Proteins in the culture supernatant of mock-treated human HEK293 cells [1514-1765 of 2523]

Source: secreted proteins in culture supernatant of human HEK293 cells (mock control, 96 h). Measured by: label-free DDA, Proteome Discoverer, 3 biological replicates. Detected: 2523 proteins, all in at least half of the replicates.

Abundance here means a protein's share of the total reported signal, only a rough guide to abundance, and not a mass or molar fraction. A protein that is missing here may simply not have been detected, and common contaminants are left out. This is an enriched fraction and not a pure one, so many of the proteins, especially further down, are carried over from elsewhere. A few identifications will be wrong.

rank,gene name,protein,amount (ppm),known location
1514,CADM4,Cell adhesion molecule 4,34,membrane
1515,METAP1,Methionine aminopeptidase 1,34,cytoplasm
1516,ARPC4,Actin-related protein 2/3 complex subunit 4,34,cytoplasm and cytoskeleton
1517,UNC45A,Protein unc-45 homolog A,34,cytoplasm and perinuclear region
1518,DNAJB11,DnaJ homolog subfamily B member 11,34,endoplasmic reticulum
1519,CD59,CD59 glycoprotein,34,cell membrane and secreted
1520,NPNT,Nephronectin,34,secreted and extracellular space
1521,ERP44,Endoplasmic reticulum resident protein 44,34,endoplasmic reticulum
1522,GEMIN6,Gem-associated protein 6,34,nucleus and nucleoplasm
1523,NSRP1,Nuclear speckle splicing regulatory protein 1,34,nucleus
1524,STUB1,E3 ubiquitin-protein ligase CHIP,34,cytoplasm and nucleus
1525,IGF2BP3,Insulin-like growth factor 2 mRNA-binding protein 3,34,nucleus and cytoplasm
1526,TOMM70,Mitochondrial import receptor subunit TOM70,34,mitochondrion
1527,RECK,Reversion-inducing cysteine-rich protein with Kazal motifs,34,cell membrane
1528,DEK,Protein DEK,33,nucleus
1529,ARFIP1,Arfaptin-1,33,Golgi
1530,ASMTL,Probable bifunctional dTTP/UTP pyrophosphatase/methyltransferase protein,33,
1531,ADGRL1,Adhesion G protein-coupled receptor L1,33,cell membrane and cell projection
1532,SMARCC2,SWI/SNF complex subunit SMARCC2,33,nucleus
1533,UBE2O,(E3-independent) E2 ubiquitin-conjugating enzyme,33,cytoplasm and nucleus
1534,ARPC5L/ARPC5,Actin-related protein 2/3 complex subunit 5-like protein,33,cytoplasm and cytoskeleton
1535,PMM2,Phosphomannomutase 2,33,cytoplasm
1536,NUDT1,Oxidized purine nucleoside triphosphate hydrolase,33,cytoplasm and cytosol
1537,NUP93,Nuclear pore complex protein Nup93,33,nucleus and nuclear pore complex
1538,MID1,E3 ubiquitin-protein ligase Midline-1,33,cytoplasm and cytoskeleton
1539,NLE1,Notchless protein homolog 1,33,nucleus and nucleolus
1540,CPD,Carboxypeptidase D,33,cell membrane
1541,PPP1R12A,Protein phosphatase 1 regulatory subunit 12A,32,cytoplasm and cytoskeleton
1542,CHAF1B,Chromatin assembly factor 1 subunit B,32,nucleus and cytoplasm
1543,HDAC2,Histone deacetylase 2,32,nucleus and cytoplasm
1544,GPC1,Glypican-1,32,cell membrane and endosome
1545,MAN1B1,"Endoplasmic reticulum mannosyl-oligosaccharide 1,2-alpha-mannosidase",32,endoplasmic reticulum
1546,ADD2,Beta-adducin,32,cytoplasm and cytoskeleton
1547,INHBE,Inhibin beta E chain,32,secreted
1548,SPRING1,SREBP regulating gene protein,32,Golgi
1549,UBE2Z,Ubiquitin-conjugating enzyme E2 Z,32,cytoplasm and nucleus
1550,EMILIN2,EMILIN-2,32,secreted and extracellular space
1551,VPS26B,Vacuolar protein sorting-associated protein 26B,32,cytoplasm and membrane
1552,ASPSCR1,Tether containing UBX domain for GLUT4,32,endomembrane system and endoplasmic reticulum
1553,GLG1,Golgi apparatus protein 1,32,Golgi and cytoplasm
1554,AP2M1,AP-2 complex subunit mu,32,cell membrane and membrane
1555,CHERP,Calcium homeostasis endoplasmic reticulum protein,32,cytoplasm and perinuclear region
1556,HDDC3,"Guanosine-3',5'-bis(diphosphate) 3'-pyrophosphohydrolase MESH1",32,
1557,MAP2K1,Dual specificity mitogen-activated protein kinase kinase 1,32,cytoplasm and cytoskeleton
1558,CTSZ,Cathepsin Z,32,lysosome
1559,COPG2,Coatomer subunit gamma-2,31,cytoplasm and cytosol
1560,RPS24,Small ribosomal subunit protein eS24,31,cytoplasm and nucleus
1561,MDP1,Magnesium-dependent phosphatase 1,31,
1562,WFDC2,WAP four-disulfide core domain protein 2,31,secreted
1563,PPM1F,Protein phosphatase 1F,31,
1564,EFNB1,Ephrin-B1,31,cell membrane and membrane raft
1565,APPL1,DCC-interacting protein 13-alpha,31,early endosome membrane and nucleus
1566,GDF7,Growth/differentiation factor 7,31,secreted
1567,TBC1D4,TBC1 domain family member 4,31,cytoplasm
1568,CBX5,Chromobox protein homolog 5,31,nucleus and chromosome
1569,CRYZ,Quinone oxidoreductase,31,cytoplasm
1570,TBC1D24,TBC1 domain family member 24,31,cell membrane and cytoplasm
1571,PPP1R8,Nuclear inhibitor of protein phosphatase 1,31,nucleus and cytoplasm
1572,CKAP4,Cytoskeleton-associated protein 4,31,endoplasmic reticulum and cell membrane
1573,SIRPA,Tyrosine-protein phosphatase non-receptor type substrate 1,31,membrane
1574,YTHDF3,YTH domain-containing family protein 3,31,cytoplasm and cytosol
1575,PTPRJ,Receptor-type tyrosine-protein phosphatase eta,31,cell membrane and cell projection
1576,TAB1,TGF-beta-activated kinase 1 and MAP3K7-binding protein 1,31,cytoplasm and cytosol
1577,HEXB,Beta-hexosaminidase subunit beta,30,lysosome and cytoplasmic vesicle
1578,GRIPAP1,GRIP1-associated protein 1,30,early endosome membrane and recycling endosome membrane
1579,XRCC4,DNA repair protein XRCC4,30,nucleus and chromosome
1580,CIRBP,Cold-inducible RNA-binding protein,30,nucleus and nucleoplasm
1581,PPP1R14B,Protein phosphatase 1 regulatory subunit 14B,30,cytoplasm
1582,ABRAXAS2,BRISC complex subunit Abraxas 2,30,cytoplasm and nucleus
1583,MOV10,Helicase MOV-10,30,cytoplasm and p-body
1584,KPNA1,Importin subunit alpha-5,30,cytoplasm and nucleus
1585,ADK,Adenosine kinase,30,nucleus and cytoplasm
1586,UBXN1,UBX domain-containing protein 1,30,cytoplasm
1587,ARMC6,Armadillo repeat-containing protein 6,30,
1588,LACTB2,Endoribonuclease LACTB2,30,mitochondrion
1589,TCEAL4,Transcription elongation factor A protein-like 4,30,nucleus
1590,PRPF40A,Pre-mRNA-processing factor 40 homolog A,30,nucleus
1591,ETFB,Electron transfer flavoprotein subunit beta,30,mitochondrion
1592,SWAP70,Switch-associated protein 70,30,cytoplasm and cell membrane
1593,SLC4A1AP,Kanadaptin,30,nucleus and cytoplasm
1594,RRBP1,Ribosome-binding protein 1,30,endoplasmic reticulum
1595,FGD3,"FYVE, RhoGEF and PH domain-containing protein 3",30,cytoplasm and cytoskeleton
1596,KRT8,"Keratin, type II cytoskeletal 8",30,cytoplasm and nucleus
1597,PRPF8,Pre-mRNA-processing-splicing factor 8,29,nucleus
1598,MTREX,Exosome RNA helicase MTR4,29,nucleus and nucleoplasm
1599,CUL3,Cullin-3,29,nucleus and Golgi
1600,HDGFL2,Hepatoma-derived growth factor-related protein 2,29,nucleus and cytoplasm
1601,PRKACA,cAMP-dependent protein kinase catalytic subunit alpha,29,cytoplasm and cell membrane
1602,SUCLA2,"Succinate--CoA ligase [ADP-forming] subunit beta, mitochondrial",29,mitochondrion
1603,HEXA,Beta-hexosaminidase subunit alpha,29,lysosome
1604,SCRIB,Protein scribble homolog,29,cell membrane and cell junction
1605,SEPTIN6/SEPTIN11,Septin-6,29,cytoplasm and cytoskeleton
1606,PRNP,Major prion protein,29,cell membrane and Golgi
1607,CRELD1,Protein disulfide isomerase CRELD1,29,membrane
1608,GORASP2,Golgi reassembly-stacking protein 2,29,Golgi and endoplasmic reticulum
1609,PRPF4,U4/U6 small nuclear ribonucleoprotein Prp4,29,nucleus
1610,ATF6B,Cyclic AMP-dependent transcription factor ATF-6 beta,29,endoplasmic reticulum and nucleus
1611,GIPC1,PDZ domain-containing protein GIPC1,28,cytoplasm and membrane
1612,ECM1,Extracellular matrix protein 1,28,secreted and extracellular space
1613,LRRC40,Leucine-rich repeat-containing protein 40,28,
1614,ADPRS,ADP-ribosylhydrolase ARH3,28,nucleus and cytoplasm
1615,LOXL1,Lysyl oxidase homolog 1,28,secreted and extracellular space
1616,HS6ST1,Heparan-sulfate 6-O-sulfotransferase 1,28,membrane
1617,SHMT2,"Serine hydroxymethyltransferase, mitochondrial",28,mitochondrion and cytoplasm
1618,CNTN1,Contactin-1,28,cell membrane
1619,LRRFIP2/LRRFIP1,Leucine-rich repeat flightless-interacting protein 2,28,
1620,KPNA6/KPNA1,Importin subunit alpha-7,28,
1621,EIF3M,Eukaryotic translation initiation factor 3 subunit M,28,cytoplasm
1622,TOM1L1,TOM1-like protein 1,28,Golgi and endosome membrane
1623,PAK4,Serine/threonine-protein kinase PAK 4,28,cytoplasm
1624,CDKN2AIP,CDKN2A-interacting protein,28,nucleus and nucleoplasm
1625,ITGB1,Integrin beta-1,28,cell membrane and cell projection
1626,NIT1,Deaminated glutathione amidase,28,mitochondrion and cytoplasm
1627,RO60,RNA-binding protein RO60,28,cytoplasm
1628,UBE2T,Ubiquitin-conjugating enzyme E2 T,28,nucleus
1629,SRA1,Steroid receptor RNA activator 1,28,nucleus and cytoplasm
1630,SRSF11,Serine/arginine-rich splicing factor 11,28,nucleus
1631,TNPO3,Transportin-3,28,nucleus and cytoplasm
1632,SMARCA5/SMARCA1,SWI/SNF-related matrix-associated actin-dependent regulator of chromatin subfamily A member 5,28,nucleus and chromosome
1633,UNC5C,Netrin receptor UNC5C,28,cell membrane and cell surface
1634,HSD17B4,Peroxisomal multifunctional enzyme type 2,28,peroxisome
1635,ABI2,Abl interactor 2,28,cytoplasm and nucleus
1636,LSM12,Protein LSM12,28,cytoplasm
1637,U2SURP,U2 snRNP-associated SURP motif-containing protein,28,nucleus
1638,RANBP2,E3 SUMO-protein ligase RanBP2,27,nucleus and nuclear pore complex
1639,EPB41L3,Band 4.1-like protein 3,27,cytoplasm and cytoskeleton
1640,LTBP2,Latent-transforming growth factor beta-binding protein 2,27,secreted and extracellular space
1641,MENT,Protein MENT,27,secreted
1642,ACO2,"Aconitate hydratase, mitochondrial",27,mitochondrion
1643,CAP2,Adenylyl cyclase-associated protein 2,27,cell membrane
1644,LYPLAL1,Lysophospholipase-like protein 1,27,cytoplasm and cytosol
1645,RPL37A,Large ribosomal subunit protein eL43,27,cytoplasm
1646,COPS7B,COP9 signalosome complex subunit 7b,27,cytoplasm and nucleus
1647,RABEP1,Rab GTPase-binding effector protein 1,27,cytoplasm and early endosome
1648,FBXO22,F-box only protein 22,27,cytoplasm and nucleus
1649,SAP18,Histone deacetylase complex subunit SAP18,26,nucleus and cytoplasm
1650,PAPOLA,Poly(A) polymerase alpha,26,cytoplasm and nucleus
1651,IRF3,Interferon regulatory factor 3,26,cytoplasm and nucleus
1652,RECQL,ATP-dependent DNA helicase Q1,26,nucleus
1653,L1RE1,LINE-1 retrotransposable element ORF1 protein,26,nucleus and nucleolus
1654,CAPN1,Calpain-1 catalytic subunit,26,cytoplasm and cell membrane
1655,GPR37,Prosaposin receptor GPR37,26,cell projection and dendrite
1656,ANXA3,Annexin A3,26,
1657,TNFRSF10B,Tumor necrosis factor receptor superfamily member 10B,26,membrane
1658,OCIAD1,OCIA domain-containing protein 1,26,endosome
1659,RABL6,Rab-like protein 6,26,cytoplasm and nucleus
1660,RNF214,RING finger protein 214,26,
1661,FLYWCH2,FLYWCH family member 2,26,
1662,SMAP1,Stromal membrane-associated protein 1,26,cell membrane
1663,ARPIN,Arpin,26,cell projection and lamellipodium
1664,ANK3,Ankyrin-3,26,cytoplasm and cytoskeleton
1665,RRAS2,Ras-related protein R-Ras2,25,cell membrane and Golgi
1666,ARMT1,Damage-control phosphatase ARMT1,25,
1667,CD47,Leukocyte surface antigen CD47,25,cell membrane
1668,SEC23B,Protein transport protein Sec23B,25,cytoplasmic vesicle and copii-coated vesicle membrane
1669,STC1,Stanniocalcin-1,25,secreted
1670,SLC25A3,Solute carrier family 25 member 3,25,mitochondrion
1671,PPIL4,Peptidyl-prolyl cis-trans isomerase-like 4,25,nucleus
1672,MAPK3,Mitogen-activated protein kinase 3,25,cytoplasm and nucleus
1673,SRP72,Signal recognition particle subunit SRP72,25,cytoplasm and endoplasmic reticulum
1674,DIABLO,Diablo IAP-binding mitochondrial protein,25,mitochondrion and cytoplasm
1675,FAM98B,Protein FAM98B,25,nucleus and cytoplasm
1676,BID,BH3-interacting domain death agonist,25,cytoplasm and mitochondrion
1677,B3GNT2,"N-acetyllactosaminide beta-1,3-N-acetylglucosaminyltransferase 2",25,Golgi
1678,ST6GAL1,"Beta-galactoside alpha-2,6-sialyltransferase 1",25,Golgi and secreted
1679,CCDC50,Coiled-coil domain-containing protein 50,25,cytoplasm
1680,RAB8A,Ras-related protein Rab-8A,25,cell membrane and Golgi
1681,EPHB2,Ephrin type-B receptor 2,25,cell membrane and cell projection
1682,TTC38,Tetratricopeptide repeat protein 38,25,
1683,OSBPL11,Oxysterol-binding protein-related protein 11,25,late endosome membrane and Golgi
1684,FUCA1,Tissue alpha-L-fucosidase,25,lysosome
1685,EEF1E1,Eukaryotic translation elongation factor 1 epsilon-1,25,cytoplasm and cytosol
1686,STAMBP,STAM-binding protein,25,nucleus and membrane
1687,GBE1,"1,4-alpha-glucan-branching enzyme",25,
1688,PNPO,Pyridoxine-5'-phosphate oxidase,24,
1689,BAIAP2L1,BAR/IMD domain-containing adapter protein 2-like 1,24,cytoplasm and cytoskeleton
1690,COL12A1,Collagen alpha-1(XII) chain,24,secreted and extracellular space
1691,CD2BP2,CD2 antigen cytoplasmic tail-binding protein 2,24,cytoplasm and nucleus
1692,LIG1,DNA ligase 1,24,nucleus
1693,PRRC1,Protein PRRC1,24,Golgi and cytoplasm
1694,RPE,Ribulose-phosphate 3-epimerase,24,
1695,GMDS,"GDP-mannose 4,6 dehydratase",24,
1696,PTBP2,Polypyrimidine tract-binding protein 2,24,nucleus
1697,GEMIN5,Gem-associated protein 5,24,nucleus and nucleoplasm
1698,DRAP1,Dr1-associated corepressor,24,nucleus
1699,REPS1,RalBP1-associated Eps domain-containing protein 1,24,membrane and clathrin-coated pit
1700,SKIC3,Superkiller complex protein 3,24,cytoplasm and nucleus
1701,CHMP6,Charged multivesicular body protein 6,24,endomembrane system and endosome membrane
1702,NXN,Nucleoredoxin,24,cytoplasm and cytosol
1703,ELP1,Elongator complex protein 1,24,cytoplasm and nucleus
1704,MORF4L2,Mortality factor 4-like protein 2,24,nucleus
1705,TXLNG,Gamma-taxilin,23,nucleus and cytoplasm
1706,TIGAR,"Fructose-2,6-bisphosphatase TIGAR",23,cytoplasm and nucleus
1707,RAP2C,Ras-related protein Rap-2c,23,cytoplasm and recycling endosome membrane
1708,CCDC86,Coiled-coil domain-containing protein 86,23,nucleus and chromosome
1709,TMED4,Transmembrane emp24 domain-containing protein 4,23,endoplasmic reticulum
1710,HNRNPA0,Heterogeneous nuclear ribonucleoprotein A0,23,nucleus
1711,VPS4A,Vacuolar protein sorting-associated protein 4A,23,late endosome membrane and midbody
1712,RABGGTB,Geranylgeranyl transferase type-2 subunit beta,23,
1713,SPAG7,Sperm-associated antigen 7,23,nucleus
1714,AIDA,"Axin interactor, dorsalization-associated protein",23,
1715,SEC23IP,SEC23-interacting protein,23,cytoplasmic vesicle and copii-coated vesicle membrane
1716,GOLGA3,Golgin subfamily A member 3,23,cytoplasm and Golgi
1717,COA4,"Cytochrome c oxidase assembly factor 4 homolog, mitochondrial",23,mitochondrion
1718,MEPCE,7SK snRNA methylphosphate capping enzyme,23,nucleus
1719,RNASEH2A,Ribonuclease H2 subunit A,23,nucleus
1720,RAB2A,Ras-related protein Rab-2A,23,endoplasmic reticulum and melanosome
1721,ECHS1,"Enoyl-CoA hydratase, mitochondrial",23,mitochondrion
1722,PPP2R5D,Serine/threonine-protein phosphatase 2A 56 kDa regulatory subunit delta isoform,23,cytoplasm and nucleus
1723,GPX1,Glutathione peroxidase 1,23,cytoplasm and mitochondrion
1724,GALNT4/GALNT2,Polypeptide N-acetylgalactosaminyltransferase 4,23,Golgi
1725,SART1,U4/U6.U5 tri-snRNP-associated protein 1,23,nucleus
1726,NSUN2,RNA cytosine C(5)-methyltransferase NSUN2,23,nucleus and nucleolus
1727,CPSF7,Cleavage and polyadenylation specificity factor subunit 7,23,nucleus and cytoplasm
1728,MYDGF,Myeloid-derived growth factor,23,secreted and endoplasmic reticulum
1729,HTATSF1,17S U2 SnRNP complex component HTATSF1,23,nucleus and chromosome
1730,VAPA,Vesicle-associated membrane protein-associated protein A,23,endoplasmic reticulum and cell membrane
1731,ALDH1A1/ALDH2/ALDH1A2,Aldehyde dehydrogenase 1A1,22,cytoplasm and cytosol
1732,CRLF3,Cytokine receptor-like factor 3,22,cytoplasm
1733,PAPSS1,Bifunctional 3'-phosphoadenosine 5'-phosphosulfate synthase 1,22,
1734,SRPK1,SRSF protein kinase 1,22,cytoplasm and nucleus
1735,GYG1,Glycogenin-1,22,cytoplasm and nucleus
1736,ACAN,Aggrecan core protein,22,secreted and extracellular space
1737,DCP1A,mRNA-decapping enzyme 1A,22,cytoplasm and p-body
1738,PSMG1,Proteasome assembly chaperone 1,22,cytoplasm and endoplasmic reticulum
1739,FKBP10,Peptidyl-prolyl cis-trans isomerase FKBP10,22,endoplasmic reticulum
1740,DNM1L,Dynamin-1-like protein,22,cytoplasm and cytosol
1741,TSC22D1/TSC22D2,TSC22 domain family protein 1,22,cytoplasm and nucleus
1742,CXADR,Coxsackievirus and adenovirus receptor,22,cell membrane and basolateral cell membrane
1743,CTH,Cystathionine gamma-lyase,22,cytoplasm
1744,NOL7,U3 small nucleolar RNA-associated protein NOL7,22,nucleus and nucleolus
1745,GMPPB,Mannose-1-phosphate guanylyltransferase catalytic subunit beta,22,cytoplasm
1746,NRBP1,Nuclear receptor-binding protein,22,cytoplasm and cell cortex
1747,ADAM17,Disintegrin and metalloproteinase domain-containing protein 17,22,cell membrane
1748,GOLIM4,Golgi integral membrane protein 4,22,Golgi and endosome membrane
1749,NUDCD1,NudC domain-containing protein 1,22,cytoplasm and nucleus
1750,NELFB,Negative elongation factor B,22,nucleus
1751,ATP6V1E1,V-type proton ATPase subunit E 1,22,apical cell membrane and cytoplasmic vesicle
1752,CYFIP1,Cytoplasmic FMR1-interacting protein 1,22,cytoplasm and perinuclear region
1753,TRAP1,"Heat shock protein 75 kDa, mitochondrial",22,mitochondrion
1754,GMPR2,GMP reductase 2,22,
1755,IGBP1,Immunoglobulin-binding protein 1,22,cytoplasm
1756,RAB1B,Ras-related protein Rab-1B,22,cytoplasm and membrane
1757,SEC16A,Protein transport protein Sec16A,22,endoplasmic reticulum and Golgi
1758,ARMCX3,Armadillo repeat-containing X-linked protein 3,21,mitochondrion and cytoplasm
1759,SMARCC1,SWI/SNF complex subunit SMARCC1,21,nucleus and cytoplasm
1760,C1GALT1C1,C1GALT1-specific chaperone 1,21,membrane
1761,NRP1,Neuropilin-1,21,secreted and mitochondrion
1762,CHMP3,Charged multivesicular body protein 3,21,cytoplasm and cytosol
1763,MRTFA,Myocardin-related transcription factor A,21,cytoplasm and nucleus
1764,UBA5,Ubiquitin-like modifier-activating enzyme 5,21,cytoplasm and nucleus
1765,CAPG,Macrophage-capping protein,21,nucleus and cytoplasm